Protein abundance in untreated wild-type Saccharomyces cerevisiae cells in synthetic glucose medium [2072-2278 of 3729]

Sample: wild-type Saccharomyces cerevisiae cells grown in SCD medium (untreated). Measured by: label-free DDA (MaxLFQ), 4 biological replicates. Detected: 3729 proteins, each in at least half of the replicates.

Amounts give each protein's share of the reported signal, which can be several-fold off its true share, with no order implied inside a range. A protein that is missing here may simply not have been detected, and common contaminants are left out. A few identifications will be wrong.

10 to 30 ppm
gene	protein_id	description
ADD66	P36040	Proteasome assembly chaperone 2
AIM17	P23180	Probable oxidoreductase AIM17
AIM36	Q03798	Altered inheritance of mitochondria protein 36, mitochondrial
AIM41	Q12032	Altered inheritance of mitochondria protein 41, mitochondrial
AIM7	Q12156	Protein AIM7
ALD2	P47771	Aldehyde dehydrogenase [NAD(P)+] 1
ALG1	P16661	Chitobiosyldiphosphodolichol beta-mannosyltransferase
ALG11	P53954	GDP-Man:Man(3)GlcNAc(2)-PP-Dol alpha-1,2-mannosyltransferase
ANR2	P36090	Uncharacterized protein ANR2
AOS1	Q06624	DNA damage tolerance protein RHC31
APS3	P47064	AP-3 complex subunit sigma
AST1	P35183	Protein AST1
ATG33	Q06485	Autophagy-related protein 33
ATM1	P40416	Iron-sulfur clusters transporter ATM1, mitochondrial
BDF1	P35817	Bromodomain-containing factor 1
BEM1	P29366	Bud emergence protein 1
BEM3	P32873	GTPase-activating protein BEM3
BET3	P36149	Trafficking protein particle complex subunit BET3
BET4	Q00618	Geranylgeranyl transferase type-2 subunit alpha
BI3	Q9ZZW7	Cytochrome b mRNA maturase bI3
BOI1	P38041	BEM1-interacting protein 1
BPT1	P14772	Bile pigment transporter 1
BUD21	Q08492	U3 small nucleolar RNA-associated protein 16
BUD27	P43573	Bud site selection protein 27
BUD3	P25558	Bud site selection protein 3
BUG1	Q12191	Binder of USO1 and GRH1 protein 1
BUL1	P48524	Ubiquitin ligase-binding protein BUL1
CBK1	P53894	Serine/threonine-protein kinase CBK1
CDC31	P06704	Cell division control protein 31
CKB1	P43639	Casein kinase II subunit beta
CLP1	Q08685	mRNA cleavage and polyadenylation factor CLP1
COA1	P40452	Cytochrome c oxidase assembly factor 1
CPT1	P17898	Cholinephosphotransferase 1
CST26	P38226	2-acyl-1-lysophosphatidylinositol acyltransferase
CUZ1	P53899	CDC48-associated ubiquitin-like/zinc finger protein 1
CYR1	P08678	Adenylate cyclase
DCG1	P32460	Protein DCG1
DCW1	P36091	Mannan endo-1,6-alpha-mannosidase DCW1
DDI1	P40087	DNA damage-inducible protein 1
DEG1	P31115	tRNA pseudouridine(38/39) synthase
DGK1	Q12382	CTP-dependent diacylglycerol kinase 1
DIP5	P53388	Dicarboxylic amino acid permease
DPH6	Q12429	Diphthine--ammonia ligase
DRN1	P53255	CWF19-like protein DRN1
ERG24	P32462	Delta(14)-sterol reductase ERG24
ERJ5	P43613	ER-localized J domain-containing protein 5
ESF2	P53743	Pre-rRNA-processing protein ESF2
EXG2	P52911	Glucan 1,3-beta-glucosidase 2
FAA3	P39002	Long-chain-fatty-acid--CoA ligase 3
FAL1	Q12099	ATP-dependent RNA helicase FAL1
FBP26	P32604	Fructose-2,6-bisphosphatase
FMP27	Q06179	Protein FMP27, mitochondrial
FMP42	Q04991	Protein FMP42
FSH2	Q05015	Family of serine hydrolases 2
FZO1	P38297	Mitofusin FZO1
GAA1	P39012	GPI transamidase component GAA1
GGA1	Q06336	ADP-ribosylation factor-binding protein GGA1
GON7	P46984	EKC/KEOPS complex subunit GON7
GPA2	P10823	Guanine nucleotide-binding protein alpha-2 subunit
GRX6	Q12438	Monothiol glutaredoxin-6
GYP5	Q12344	GTPase-activating protein GYP5
HDA3	Q06623	HDA1 complex subunit 3
HEH2	Q03281	Inner nuclear membrane protein HEH2
HIP1	P06775	Histidine permease
HIS2	P38635	Histidinol-phosphatase
HNT2	P49775	Bis(5'-adenosyl)-triphosphatase
HUB1	Q6Q546	Ubiquitin-like modifier HUB1
ICP55	P40051	Intermediate cleaving peptidase 55
IDP2	P41939	Isocitrate dehydrogenase [NADP] cytoplasmic
IGO1	P53897	mRNA stability protein IGO1
INO1	P11986	Inositol-3-phosphate synthase
INO80	P53115	Chromatin-remodeling ATPase INO80
IST1	P53843	Vacuolar protein sorting-associated protein IST1
IXR1	P33417	Intrastrand cross-link recognition protein
JSN1	P47135	Protein JSN1
KAP120	Q02932	Importin beta-like protein KAP120
LSB5	P25369	LAS seventeen-binding protein 5
MDR1	P53258	GTPase-activating protein GYP2
MED4	Q12343	Mediator of RNA polymerase II transcription subunit 4
MHP1	P43638	MAP-homologous protein 1
MHR1	Q06630	Large ribosomal subunit protein mL67
MIC27	P50945	MICOS complex subunit MIC27
MLP2	P40457	Protein MLP2
MRP20	P32387	Large ribosomal subunit protein uL23m
MRP21	P38175	Small ribosomal subunit protein bS21m
MRPL10	P36520	Large ribosomal subunit protein uL15m
MRPL20	P22354	Large ribosomal subunit protein mL58
MRPL23	Q12487	Large ribosomal subunit protein uL13m
MRPL49	P40858	Large ribosomal subunit protein bL21m
MRPS12	P53732	Small ribosomal subunit protein uS12m
MSP1	P28737	Outer mitochondrial transmembrane helix translocase
MTF1	P14908	Mitochondrial transcription factor 1
MTR10	Q99189	mRNA transport regulator MTR10
NCS2	P53923	Cytoplasmic tRNA 2-thiolation protein 2
NOP8	Q08287	60S ribosome subunit biogenesis protein NOP8
NPY1	P53164	NAD-capped RNA hydrolase NPY1
NRK1	P53915	Nicotinamide riboside kinase
OCA1	P50946	Putative tyrosine-protein phosphatase OCA1
ORC4	P54791	Origin recognition complex subunit 4
ORM2	Q06144	Protein ORM2
OST2	P46964	Dolichyl-diphosphooligosaccharide--protein glycosyltransferase subunit OST2
PBN1	P25580	Protein PBN1
PCT1	P13259	Choline-phosphate cytidylyltransferase
PDE2	P06776	3',5'-cyclic-nucleotide phosphodiesterase 2
PDS5	Q04264	Sister chromatid cohesion protein PDS5
PEP5	P12868	E3 ubiquitin-protein ligase PEP5
PET191	Q02772	Mitochondrial protein PET191
PEX14	P53112	Peroxisomal membrane protein PEX14
PGC1	Q08959	Phosphatidylglycerol phospholipase C
PHA2	P32452	Probable prephenate dehydratase
PHO81	P17442	Phosphate system positive regulatory protein PHO81
PHO90	P39535	Low-affinity phosphate transporter PHO90
PIC2	P40035	Mitochondrial phosphate carrier protein 2
PIK1	P39104	Phosphatidylinositol 4-kinase PIK1
PIN4	P34217	RNA-binding protein PIN4
PMT6	P42934	Dolichyl-phosphate-mannose--protein mannosyltransferase 6
POP1	P41812	Ribonucleases P/MRP protein subunit POP1
PRI2	P20457	DNA primase large subunit
PRR1	P28708	Serine/threonine-protein kinase PRR1
PTA1	Q01329	Pre-tRNA-processing protein PTA1
PXP2	P47148	Peroxisomal protein 2
PXR1	P53335	Protein PXR1
RAD51	P25454	DNA repair protein RAD51
RBA50	Q04418	RNA polymerase II-associated protein RBA50
RBD2	Q12270	Rhomboid-type serine protease 2
RBK1	P25332	Ribokinase
RCM1	P53972	25S rRNA (cytosine(2278)-C(5))-methyltransferase
RDH54	P38086	DNA repair and recombination protein RDH54
REP2	P03872	Partitioning protein REP2
RIO1	Q12196	Serine/threonine-protein kinase RIO1
RML2	P32611	Large ribosomal subunit protein uL2m
RNH70	P53331	RNA exonuclease 1
RPC17	P47076	DNA-directed RNA polymerase III subunit RPC9
RPO41	P13433	DNA-directed RNA polymerase, mitochondrial
RRF1	P38771	Ribosome-recycling factor, mitochondrial
RRT2	P38332	Diphthine methyltransferase
RSC2	Q06488	Chromatin structure-remodeling complex subunit RSC2
RSM10	Q03201	Small ribosomal subunit protein uS10m
RSM19	P53733	Small ribosomal subunit protein uS19m
RSM26	P47141	Small ribosomal subunit protein mS42
RTC5	Q12108	Restriction of telomere capping protein 5
RUB1	Q03919	NEDD8-like protein RUB1
SAM37	P50110	Sorting assembly machinery 37 kDa subunit
SDH7	Q04401	Succinate dehydrogenase assembly factor 3, mitochondrial
SEC10	Q06245	Exocyst complex component SEC10
SEC8	P32855	Exocyst complex component SEC8
SEM1	O94742	26S proteasome complex subunit SEM1
SET5	P38890	Histone-lysine N-methyltransferase SET5
SFT2	P38166	Protein transport protein SFT2
SGM1	P47166	Protein SGM1
SIM1	P40472	Probable secreted beta-glucosidase SIM1
SIN4	P32259	Mediator of RNA polymerase II transcription subunit 16
SIS2	P36024	Phosphopantothenoylcysteine decarboxylase subunit SIS2
SLG1	P54867	Protein SLG1
SMD2	Q06217	Small nuclear ribonucleoprotein Sm D2
SMD3	P43321	Small nuclear ribonucleoprotein Sm D3
SNX3	Q08826	Sorting nexin-3
SNX4	P47057	Sorting nexin-4
SPE4	Q12455	Spermine synthase SPE4
SPT4	P32914	Transcription elongation factor SPT4
SRY1	P36007	L-threo-3-hydroxyaspartate ammonia-lyase
SSA4	P22202	Heat shock protein SSA4
STB3	Q12427	Protein STB3
STV1	P37296	V-type proton ATPase subunit a, Golgi isoform
SUR2	P38992	Sphingolipid C4-hydroxylase SUR2
TAH1	P25638	TPR repeat-containing protein associated with Hsp90
TAH11	P47112	Cell division cycle protein CDT1
TAH18	Q12181	NADPH-dependent diflavin oxidoreductase 1
TFB1	P32776	General transcription and DNA repair factor IIH subunit TFB1
TFC7	Q12415	Transcription factor tau 55 kDa subunit
TIM17	P39515	Mitochondrial import inner membrane translocase subunit TIM17
TIP20	P33891	Protein transport protein TIP20
TY1B-BL	Q12490	Transposon Ty1-BL Gag-Pol polyprotein
TY1B-JR2	P47100	Transposon Ty1-JR2 Gag-Pol polyprotein
UFD1	P53044	Ubiquitin fusion degradation protein 1
UFD4	P33202	Ubiquitin fusion degradation protein 4
URK1	P27515	Uridine kinase
UTP30	P36144	Ribosome biogenesis protein UTP30
VAC14	Q06708	Vacuole morphology and inheritance protein 14
VNX1	P42839	Low affinity vacuolar monovalent cation/H(+) antiporter
VPH2	P32341	Vacuolar ATPase assembly integral membrane protein VPH2
VPS17	P32913	Vacuolar protein sorting-associated protein 17
VTA1	Q06263	Vacuolar protein sorting-associated protein VTA1
WHI4	Q07655	Protein WHI4
YBR126W-A	Q8TGU7	Uncharacterized protein YBR126W-A
YDR248C	Q03786	Probable gluconokinase
YGK1	P53144	5'-deoxynucleotidase YGK1
YGL117W	P53133	Uncharacterized protein YGL117W
YGL159W	P53110	Uncharacterized protein YGL159W
YGR117C	P53270	Uncharacterized protein YGR117C
YGR283C	P53336	Putative methyltransferase YGR283C
YHR045W	P38775	Putative uncharacterized protein YHR045W
YHR122W	P38829	MIP18 family protein YHR122W
YIF1	P53845	Protein transport protein YIF1
YLR225C	Q05948	Uncharacterized SVF1-like protein YLR225C
YLR287C	Q05881	Uncharacterized protein YLR287C
YML096W	Q04489	Asparagine synthetase domain-containing protein YML096W
YMR124W	P39523	Uncharacterized protein YMR124W
YMR209C	Q03648	Uncharacterized protein YMR209C
YOS9	Q99220	Protein OS-9 homolog
YPL067C	Q02754	Uncharacterized protein YPL067C
YPL245W	Q12179	Uncharacterized protein YPL245W
YPR089W	O13585	Dilute domain-containing protein YPR089W
YPT10	P38146	GTP-binding protein YPT10
YRB30	P53107	Ran-specific GTPase-activating protein 30
YSH1	Q06224	Endoribonuclease YSH1
ZNG1	P53729	Zinc-regulated GTPase metalloprotein activator 1